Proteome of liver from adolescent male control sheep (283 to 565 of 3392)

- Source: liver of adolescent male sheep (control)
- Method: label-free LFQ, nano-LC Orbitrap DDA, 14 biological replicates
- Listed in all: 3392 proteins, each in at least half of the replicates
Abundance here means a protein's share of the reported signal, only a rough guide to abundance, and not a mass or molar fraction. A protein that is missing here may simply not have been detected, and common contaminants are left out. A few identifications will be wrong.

283. LOC101105863 Uncharacterized protein from Ovis aries; 0.061%
284. CPT2 Carnitine palmitoyltransferase 2 from Ovis aries; 0.061%
285. ANXA4 Annexin from Ovis aries; 0.061%
286. FLNB Filamin B from Ovis aries; 0.061%
287. PGRMC1 Membrane-associated progesterone receptor component 1 from Bos taurus; 0.061%
288. HSP90AB1 Uncharacterized protein from Sus scrofa; 0.06%
289. ARHGDIA Rho GDP-dissociation inhibitor 1 from Bos taurus; 0.06%
290. GAMT Guanidinoacetate N-methyltransferase from Bos taurus; 0.06%
291. AIFM1 Apoptosis inducing factor mitochondria associated 1 from Ovis aries; 0.059%
292. W5PSQ7 Uncharacterized protein from Ovis aries; 0.059%
293. PHB2 Prohibitin-2 from Bos taurus; 0.059%
294. W5Q7J4 Uncharacterized protein from Ovis aries; 0.058%
295. ECI1 Enoyl-CoA delta isomerase 1 from Ovis aries; 0.057%
296. ALDH4A1 Aldehyde dehydrogenase 4 family member A1 from Ovis aries; 0.057%
297. ACADVL Very long-chain specific acyl-CoA dehydrogenase, mitochondrial from Bos taurus; 0.057%
298. ANXA5 Annexin from Bos taurus; 0.057%
299. CES3 Carboxylic ester hydrolase from Ovis aries; 0.057%
300. TLN1 Uncharacterized protein from Bos taurus; 0.057%
301. FGA Fibrinogen alpha chain from Ovis aries; 0.056%
302. GCAT 2-amino-3-ketobutyrate coenzyme A ligase, mitochondrial from Bos taurus; 0.055%
303. XYLB Xylulokinase from Ovis aries; 0.055%
304. SDHB Succinate dehydrogenase [ubiquinone] iron-sulfur subunit, mitochondrial from Bos taurus; 0.055%
305. SQRDL Uncharacterized protein from Ovis aries; 0.055%
306. TUFM Elongation factor Tu from Ovis aries; 0.054%
307. W5QAH5 Uncharacterized protein from Ovis aries; 0.053%
308. W5QC92 Uncharacterized protein from Ovis aries; 0.053%
309. GSTZ1 Uncharacterized protein from Sus scrofa; 0.053%
310. EIF5A Eukaryotic translation initiation factor 5A-1 from Bos taurus; 0.052%
311. ZADH2 Zinc binding alcohol dehydrogenase domain containing 2 from Ovis aries; 0.052%
312. W5PC90 Uncharacterized protein from Ovis aries; 0.052%
313. PSAT1 Phosphoserine aminotransferase from Bos taurus; 0.052%
314. GSTT1 Glutathione S-transferase theta-1 from Bos taurus; 0.052%
315. ATP5PO ATP synthase peripheral stalk subunit OSCP, mitochondrial from Bos taurus; 0.051%
316. RIDA Reactive intermediate imine deaminase A homolog from Ovis aries; 0.051%
317. GALK1 Galactokinase from Bos taurus; 0.051%
318. HIBCH 3-hydroxyisobutyryl-CoA hydrolase, mitochondrial from Ovis aries; 0.051%
319. SLC27A5 Solute carrier family 27 member 5 from Ovis aries; 0.051%
320. PSME1 Proteasome activator complex subunit 1 from Bos taurus; 0.05%
321. POR NADPH--cytochrome P450 reductase from Bos taurus; 0.05%
322. W5NYH2 Nucleoside diphosphate kinase from Ovis aries; 0.05%
323. GLUL Glutamine synthetase from Bos taurus; 0.05%
324. UBA1 Ubiquitin like modifier activating enzyme 1 from Ovis aries; 0.05%
325. ATP5PD ATP synthase peripheral stalk subunit d, mitochondrial from Bos taurus; 0.049%
326. PHB1 Prohibitin 1 from Bos taurus; 0.049%
327. RACK1 Small ribosomal subunit protein RACK1 from Bos taurus; 0.049%
328. LOC101104832 Sulfotransferase from Ovis aries; 0.048%
329. W5Q3C2 Uncharacterized protein from Ovis aries; 0.048%
330. PPA1 Inorganic pyrophosphatase from Bos taurus; 0.048%
331. EEF1G Eukaryotic translation elongation factor 1 gamma from Ovis aries; 0.048%
332. LOC101107486 Uncharacterized protein from Ovis aries; 0.048%
333. UQCRC1 Cytochrome b-c1 complex subunit 1, mitochondrial from Bos taurus; 0.046%
334. TUBB Tubulin beta chain from Bos taurus; 0.046%
335. ETFDH Electron transfer flavoprotein-ubiquinone oxidoreductase, mitochondrial from Bos taurus; 0.046%
336. SND1 Staphylococcal nuclease domain-containing protein 1 from Bos taurus; 0.045%
337. CANX Calnexin from Ovis aries; 0.045%
338. HINT1 Adenosine 5'-monophosphoramidase HINT1 from Bos taurus; 0.045%
339. LOC101106395 Uncharacterized protein from Ovis aries; 0.045%
340. RPSA Small ribosomal subunit protein uS2 from Ovis aries; 0.045%
341. TKFC Triokinase and FMN cyclase from Ovis aries; 0.045%
342. PECR Peroxisomal trans-2-enoyl-CoA reductase from Ovis aries; 0.044%
343. CNDP2 Cytosolic non-specific dipeptidase from Bos taurus; 0.044%
344. H6PD Hexose-6-phosphate dehydrogenase/glucose 1-dehydrogenase from Ovis aries; 0.044%
345. VDAC2 Non-selective voltage-gated ion channel VDAC2 from Bos taurus; 0.044%
346. RPL4 Large ribosomal subunit protein uL4 from Bos taurus; 0.044%
347. LOC101109838 Uricase from Ovis aries; 0.044%
348. SUCLG1 Succinate--CoA ligase from Ovis aries; 0.043%
349. ASGR1 Asialoglycoprotein receptor 1 from Ovis aries; 0.043%
350. GBA3 Glucosylceramidase beta 3 (gene/pseudogene) from Ovis aries; 0.043%
351. PCBD1 Pterin-4-alpha-carbinolamine dehydratase from Bos taurus; 0.043%
352. HNRNPK Heterogeneous nuclear ribonucleoprotein K from Bos taurus; 0.043%
353. PGFSL2 Prostaglandin F synthase-like2 protein from Bos taurus; 0.042%
354. PCBP1 Poly(rC)-binding protein 1 from Bos taurus; 0.042%
355. FTCD Formimidoyltransferase cyclodeaminase from Ovis aries; 0.042%
356. CRAT Carnitine O-acetyltransferase from Ovis aries; 0.042%
357. GOT1 Aspartate aminotransferase, cytoplasmic from Bos taurus; 0.042%
358. PCYOX1 Prenylcysteine oxidase 1 from Bos taurus; 0.042%
359. UGP2 UTP--glucose-1-phosphate uridylyltransferase from Bos taurus; 0.042%
360. LOC101116729 UDP-glucuronosyltransferase from Ovis aries; 0.041%
361. ADH1C ADH1C protein from Bos taurus; 0.041%
362. CCT3 T-complex protein 1 subunit gamma from Bos taurus; 0.041%
363. MYL9 Myosin regulatory light polypeptide 9 from Bos taurus; 0.04%
364. PRDX4 Peroxiredoxin 4 from Ovis aries; 0.04%
365. SUOX Sulfite oxidase from Ovis aries; 0.04%
366. GBE1 1,4-alpha-glucan branching enzyme 1 from Ovis aries; 0.04%
367. VAT1 Vesicle amine transport 1 from Bos taurus; 0.04%
368. GALE UDP-galactose-4-epimerase from Ovis aries; 0.039%
369. HNRNPA2B1 Heterogeneous nuclear ribonucleoproteins A2/B1 from Bos taurus; 0.039%
370. GLYAT Glycine N-acyltransferase from Bos taurus; 0.039%
371. RPS3 Small ribosomal subunit protein uS3 from Bos taurus; 0.039%
372. HOGA1 4-hydroxy-2-oxoglutarate aldolase 1 from Ovis aries; 0.039%
373. W5P228 Uncharacterized protein from Ovis aries; 0.039%
374. GSTP1 Glutathione S-transferase P from Capra hircus; 0.038%
375. UROC1 Urocanate hydratase 1 from Bos taurus; 0.038%
376. TXNDC17 Thioredoxin domain containing 17 from Ovis aries; 0.038%
377. ANXA2 Annexin A2 from Ovis aries; 0.038%
378. HAGH Hydroxyacylglutathione hydrolase from Ovis aries; 0.038%
379. MYL6 Myosin light polypeptide 6 from Bos taurus; 0.038%
380. AKR7A2 AKR7A2 protein from Bos taurus; 0.038%
381. TTR Transthyretin from Ovis aries; 0.037%
382. ERP44 Endoplasmic reticulum resident protein 44 from Bos taurus; 0.037%
383. CA2 Carbonic anhydrase 2 from Ovis aries; 0.037%
384. CALU Calumenin from Bos taurus; 0.037%
385. TXNDC5 Thioredoxin domain containing 5 from Ovis aries; 0.037%
386. UGT1A1 UDP-glucuronosyltransferase from Ovis aries; 0.036%
387. MAOB Amine oxidase [flavin-containing] B from Bos taurus; 0.036%
388. NADK2 NAD kinase 2, mitochondrial from Bos taurus; 0.036%
389. NDUFS1 NADH:ubiquinone oxidoreductase core subunit S1 from Ovis aries; 0.036%
390. ACADS Acyl-CoA dehydrogenase, C-2 to C-3 short chain from Ovis aries; 0.036%
391. FTH1 Ferritin heavy chain from Ovis aries; 0.035%
392. HYOU1 Hypoxia up-regulated 1 from Ovis aries; 0.035%
393. DDOST Dolichyl-diphosphooligosaccharide--protein glycosyltransferase 48 kDa subunit from Bos taurus; 0.035%
394. SPR Sepiapterin reductase (7,8-dihydrobiopterin:NADP+ oxidoreductase) from Ovis aries; 0.035%
395. HSD17B6 17-beta-hydroxysteroid dehydrogenase type 6 from Bos taurus; 0.035%
396. PPA2 pyrophosphatase (Inorganic) 2 from Bos taurus; 0.035%
397. TARS Threonyl-tRNA synthetase from Ovis aries; 0.035%
398. ASPDH Aspartate dehydrogenase domain containing from Bos taurus; 0.035%
399. IGHM Immunoglobulin heavy constant mu from Ovis aries; 0.034%
400. ECHDC3 Enoyl-CoA hydratase domain containing 3 from Ovis aries; 0.034%
401. RBP4 Retinol binding protein 4 from Capra hircus; 0.034%
402. W5Q8J3 Uncharacterized protein from Ovis aries; 0.034%
403. DPYD Dihydropyrimidine dehydrogenase from Ovis aries; 0.034%
404. FN1 Fibronectin 1 from Ovis aries; 0.034%
405. COL6A1 Collagen type VI alpha 1 chain from Ovis aries; 0.033%
406. CYP2E1 Cytochrome P450 2E1 from Bos taurus; 0.033%
407. MYH14 Myosin heavy chain 14 from Ovis aries; 0.033%
408. COX6A1 Cytochrome c oxidase subunit 6A1, mitochondrial from Bos taurus; 0.033%
409. CTNNA1 Catenin alpha 1 from Ovis aries; 0.033%
410. CTSB Cathepsin B from Ovis aries; 0.033%
411. H2AC20 Histone H2A type 2-C from Bos taurus; 0.033%
412. EIF4A1 Eukaryotic initiation factor 4A-I from Bos taurus; 0.033%
413. RPLP0 Large ribosomal subunit protein uL10 from Bos taurus; 0.033%
414. ACTN1 Alpha-actinin-1 from Bos taurus; 0.032%
415. ACTR3 Actin-related protein 3 from Bos taurus; 0.032%
416. HACL1 2-hydroxyacyl-CoA lyase 1 from Ovis aries; 0.032%
417. DLD Dihydrolipoyl dehydrogenase from Ovis aries; 0.032%
418. HDHD3 Haloacid dehalogenase like hydrolase domain containing 3 from Ovis aries; 0.032%
419. HPX Hemopexin from Ovis aries; 0.032%
420. SEC23A Protein transport protein Sec23A from Bos taurus; 0.032%
421. COX5A Cytochrome c oxidase subunit 5A, mitochondrial from Bos taurus; 0.032%
422. W5P8F9 Uncharacterized protein from Ovis aries; 0.032%
423. COPA Coatomer subunit alpha from Bos taurus; 0.032%
424. PRDX2 Peroxiredoxin 2 from Ovis aries; 0.032%
425. SHMT2 Serine hydroxymethyltransferase, mitochondrial from Bos taurus; 0.032%
426. A0A287AFJ8 Glutamate dehydrogenase from Sus scrofa; 0.032%
427. CYP1A2 Cytochrome P450 from Ovis aries; 0.032%
428. PKLR Pyruvate kinase from Ovis aries; 0.032%
429. LOC100053259 Histone H3.1 from Bos taurus; 0.031%
430. ADK Adenosine kinase from Ovis aries; 0.031%
431. HAO1 Hydroxyacid oxidase 1 from Ovis aries; 0.031%
432. CPS1 Carbamoyl-phosphate synthase 1 from Sus scrofa; 0.031%
433. SERPINC1 Antithrombin-III from Ovis aries; 0.03%
434. CPS1 Uncharacterized protein from Bos taurus; 0.03%
435. LMAN1 Lectin, mannose binding 1 from Ovis aries; 0.03%
436. W5NUX8 Uncharacterized protein from Ovis aries; 0.03%
437. AKR1D1 Aldo-keto reductase family 1 member D1 from Bos taurus; 0.03%
438. LOC101106720 Uncharacterized protein from Ovis aries; 0.029%
439. ALDH2 Aldehyde dehydrogenase, mitochondrial from Sus scrofa; 0.029%, found in 11 of 14
440. LYPLA1 Acyl-protein thioesterase 1 from Bos taurus; 0.029%
441. COMT Catechol O-methyltransferase from Equus caballus; 0.029%
442. MT-CO2 Cytochrome c oxidase subunit 2 from Capra hircus; 0.029%
443. EEF1B Elongation factor 1-beta from Bos taurus; 0.029%
444. CCT5 Chaperonin containing TCP1 subunit 5 from Bos taurus; 0.029%
445. CYC1 Cytochrome c1, heme protein, mitochondrial from Bos taurus; 0.029%
446. LOC101110727 Uncharacterized protein from Ovis aries; 0.029%
447. RPS3A Small ribosomal subunit protein eS1 from Bos taurus; 0.028%
448. HMGCL 3-hydroxymethyl-3-methylglutaryl-CoA lyase from Ovis aries; 0.028%
449. CROT Carnitine O-octanoyltransferase from Ovis aries; 0.028%
450. RPS8 Small ribosomal subunit protein eS8 from Bos taurus; 0.028%
451. SFXN1 Sideroflexin-1 from Ovis aries; 0.028%
452. HAAO 3-hydroxyanthranilate 3,4-dioxygenase from Ovis aries; 0.028%
453. CTSD Cathepsin D from Capra hircus; 0.028%
454. PTGR2 Uncharacterized protein from Ovis aries; 0.028%
455. CTSC Cathepsin C from Ovis aries; 0.028%
456. FAHD2A Uncharacterized protein from Ovis aries; 0.028%
457. CRIP2 Cysteine-rich protein 2 from Bos taurus; 0.028%
458. LOC101106409 Uncharacterized protein from Ovis aries; 0.028%
459. HSD17B13 Uncharacterized protein from Sus scrofa; 0.028%
460. RPL10A Large ribosomal subunit protein uL1 from Bos taurus; 0.028%
461. PLEC Plectin from Bos taurus; 0.027%
462. SERPINA1 Alpha-1-antiproteinase from Ovis aries; 0.027%
463. MGST1 Microsomal glutathione S-transferase 1 from Ovis aries; 0.027%
464. DBT Dihydrolipoamide acetyltransferase component of pyruvate dehydrogenase complex from Ovis aries; 0.027%
465. HNRNPA3 Heterogeneous nuclear ribonucleoprotein A3 from Sus scrofa; 0.027%
466. HNRNPU Heterogeneous nuclear ribonucleoprotein U (Scaffold attachment factor A) from Bos taurus; 0.027%
467. LOC101113831 Uncharacterized protein from Ovis aries; 0.026%
468. CCT2 Uncharacterized protein from Ovis aries; 0.026%
469. CMPK1 UMP-CMP kinase from Bos taurus; 0.026%
470. FLNA Filamin A from Ovis aries; 0.026%
471. AK3 GTP:AMP phosphotransferase AK3, mitochondrial from Bos taurus; 0.026%
472. ATOX1 Copper transport protein ATOX1 from Ovis aries; 0.026%
473. MTCH2 Mitochondrial carrier homolog 2 from Bos taurus; 0.026%
474. CYB5B Cytochrome b5 type B from Ovis aries; 0.026%
475. WDR1 WD repeat-containing protein 1 from Bos taurus; 0.026%
476. COX4I1 Cytochrome c oxidase subunit 4 isoform 1, mitochondrial from Bos taurus; 0.026%
477. APOE Apolipoprotein E from Ovis aries; 0.026%
478. ATP5MG ATP synthase F(0) complex subunit g, mitochondrial from Bos taurus; 0.025%
479. ASGR2 Asialoglycoprotein receptor 2 from Ovis aries; 0.025%
480. ATP5F1C ATP synthase F(1) complex subunit gamma, mitochondrial from Bos taurus; 0.025%
481. LOC101113086 Amine oxidase from Ovis aries; 0.025%
482. C1QBP Complement component 1 Q subcomponent-binding protein, mitochondrial from Bos taurus; 0.025%
483. RPLP2 Large ribosomal subunit protein P2 from Bos taurus; 0.025%
484. COPB1 Coatomer subunit beta from Sus scrofa; 0.025%
485. COX6B1 Cytochrome c oxidase subunit 6B1 from Bos taurus; 0.025%
486. CP Ceruloplasmin from Ovis aries; 0.025%
487. RPN2 Ribophorin II from Ovis aries; 0.025%
488. CCT8 T-complex protein 1 subunit theta from Bos taurus; 0.025%
489. ACSM5 Acyl-CoA synthetase medium chain family member 5 from Ovis aries; 0.025%
490. PAPSS2 Uncharacterized protein from Ovis aries; 0.024%
491. COMT Catechol O-methyltransferase from Bos taurus; 0.024%
492. RPS12 Small ribosomal subunit protein eS12 from Bos taurus; 0.024%
493. TPM3 Tropomyosin alpha-3 chain from Bos taurus; 0.024%
494. KYNU Kynureninase from Ovis aries; 0.024%
495. AHNAK AHNAK nucleoprotein from Ovis aries; 0.024%
496. LOC443475 Uncharacterized protein from Ovis aries; 0.024%
497. LOC101119393 UDP-glucuronosyltransferase from Ovis aries; 0.024%
498. HDLBP High density lipoprotein binding protein from Ovis aries; 0.024%
499. ANXA1 Annexin from Ovis aries; 0.024%
500. W5PD67 Uncharacterized protein from Ovis aries; 0.024%
501. DHRS1 Dehydrogenase/reductase 1 from Bos taurus; 0.024%
502. DYNC1H1 Dynein cytoplasmic 1 heavy chain 1 from Ovis aries; 0.024%
503. LONP1 Lon protease homolog, mitochondrial from Ovis aries; 0.024%
504. FKBP4 Peptidylprolyl isomerase from Ovis aries; 0.023%
505. RAN GTP-binding nuclear protein Ran from Bos taurus; 0.023%
506. UGT2A3 UDP glucuronosyltransferase family 2 member A3 from Ovis aries; 0.023%
507. HNRNPM Heterogeneous nuclear ribonucleoprotein M from Bos taurus; 0.023%
508. NDUFA4 Cytochrome c oxidase subunit NDUFA4 from Bos taurus; 0.023%
509. ACAD10 Acyl-CoA dehydrogenase family member 10 from Bos taurus; 0.023%
510. CBS Cystathionine beta-synthase from Bos taurus; 0.023%
511. RPL27 Large ribosomal subunit protein eL27 from Bos taurus; 0.023%
512. W5QFZ3 T-complex protein 1 subunit delta from Ovis aries; 0.023%
513. APEH Acylaminoacyl-peptide hydrolase from Ovis aries; 0.023%
514. DECR2 2,4-dienoyl-CoA reductase 2 from Ovis aries; 0.023%
515. FASN Fatty acid synthase from Ovis aries; 0.023%
516. ASPDH Aspartate dehydrogenase domain containing from Ovis aries; 0.023%
517. MDH2 Malate dehydrogenase from Equus caballus; 0.023%
518. NAPRT Nicotinate phosphoribosyltransferase from Bos taurus; 0.023%
519. LOC101115671 Uncharacterized protein from Ovis aries; 0.023%
520. ACAD8 Acyl-CoA dehydrogenase family member 8 from Ovis aries; 0.023%
521. RPS7 Small ribosomal subunit protein eS7 from Bos taurus; 0.022%
522. W5P1S6 Dolichyl-diphosphooligosaccharide--protein glycosyltransferase subunit 1 from Ovis aries; 0.022%
523. SERPING1 Serpin family G member 1 from Ovis aries; 0.022%
524. SARS Seryl-tRNA synthetase from Ovis aries; 0.022%
525. TOMM70 Translocase of outer mitochondrial membrane 70 from Bos taurus; 0.022%
526. CAPZB F-actin-capping protein subunit beta from Bos taurus; 0.022%
527. COL6A2 Collagen type VI alpha 2 chain from Bos taurus; 0.022%
528. A0A287BNS9 Uncharacterized protein from Sus scrofa; 0.022%
529. PABPC1 Polyadenylate-binding protein 1 from Bos taurus; 0.022%
530. PSMA5 Proteasome subunit alpha type-5 from Bos taurus; 0.022%
531. GAL1 Galectin from Capra hircus; 0.022%
532. CCT7 T-complex protein 1 subunit eta from Bos taurus; 0.022%
533. W5PH55 Uncharacterized protein from Ovis aries; 0.022%
534. LMAN2 Lectin, mannose binding 2 from Ovis aries; 0.022%
535. MSN Moesin from Ovis aries; 0.022%
536. SLC25A20 Mitochondrial carnitine/acylcarnitine carrier protein from Bos taurus; 0.021%
537. HSD17B11 Estradiol 17-beta-dehydrogenase 11-like protein from Equus caballus; 0.021%
538. LMNA Lamin A/C from Ovis aries; 0.021%
539. PSME2 Proteasome activator subunit 2 from Ovis aries; 0.021%
540. PDZK1 PDZ domain containing 1 from Ovis aries; 0.021%
541. TUBA4A Tubulin alpha-4A chain from Bos taurus; 0.021%
542. STAT3 Signal transducer and activator of transcription from Bos taurus; 0.021%
543. SULT1E1 Sulfotransferase from Ovis aries; 0.021%
544. RBP1 Retinol binding protein 1 from Ovis aries; 0.021%
545. SMS Spermine synthase from Bos taurus; 0.021%, found in 13 of 14
546. DPP4 Dipeptidyl peptidase 4 from Ovis aries; 0.021%
547. TAGLN2 Transgelin-2 from Bos taurus; 0.021%
548. FAH Fumarylacetoacetase from Bos taurus; 0.021%
549. SEC31A SEC31 homolog A, COPII coat complex component from Ovis aries; 0.021%
550. EPPK1 Epiplakin 1 from Sus scrofa; 0.021%
551. PBLD Phenazine biosynthesis like protein domain containing from Ovis aries; 0.021%
552. W5QAB6 Serine--pyruvate aminotransferase from Ovis aries; 0.02%
553. PPP2R1A Serine/threonine-protein phosphatase 2A 65 kDa regulatory subunit A alpha isoform from Bos taurus; 0.02%
554. MYO1B Myosin IB from Ovis aries; 0.02%
555. NMRAL1 NmrA-like family domain-containing protein 1 from Bos taurus; 0.02%
556. TCP1 T-complex 1 from Equus caballus; 0.02%
557. PSMA1 Proteasome subunit alpha type-1 from Bos taurus; 0.02%
558. CARHSP1 Calcium regulated heat stable protein 1 from Bos taurus; 0.02%
559. ENOSF1 Enolase superfamily member 1 from Ovis aries; 0.02%
560. RPLP1 Large ribosomal subunit protein P1 from Bos taurus; 0.02%
561. ST13 Heat shock 70kD protein binding protein from Bos taurus; 0.02%
562. CKB Creatine kinase B-type from Bos taurus; 0.02%
563. CMBL Carboxymethylenebutenolidase homolog from Bos taurus; 0.02%
564. ADAM19 ADAM metallopeptidase domain 19 from Equus caballus; 0.02%, found in 13 of 14
565. PLG Plasminogen from Ovis aries; 0.02%